Inositol monophosphatase 2 (INM2) in Saccharomyces cerevisiae [Q05533]

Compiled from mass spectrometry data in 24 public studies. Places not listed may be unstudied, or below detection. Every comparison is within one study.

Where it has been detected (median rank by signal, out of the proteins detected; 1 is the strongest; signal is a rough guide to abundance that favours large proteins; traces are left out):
- cultured cells [#2200 of 3900 (22 studies, middle half 1600 to 2700)]

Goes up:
- wild-type Saccharomyces cerevisiae cells grown in SCD medium; tunicamycin (4 h) vs untreated: 1.6x (n=4)
- wild-type Saccharomyces cerevisiae cells grown in SCD medium; rpn4 deletion vs wild type, both untreated: 2.3x (n=4)
- exponentially growing Saccharomyces cerevisiae W303 cells in YEPD medium at 25 °C; ubc4 deletion vs wild type: 1.4x (n=3)
- clarified lysate of Saccharomyces cerevisiae BY4742 cells from log-phase culture; desiccated and rehydrated soluble fraction vs total lysate: 2.2x (n=3)

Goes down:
- mitochondria isolated from Saccharomyces cerevisiae YPH499 cells; Sam37 S194E,S199E,T201E phosphomimetic mutant vs wild type, both at 37 °C: 1.6x (n=4)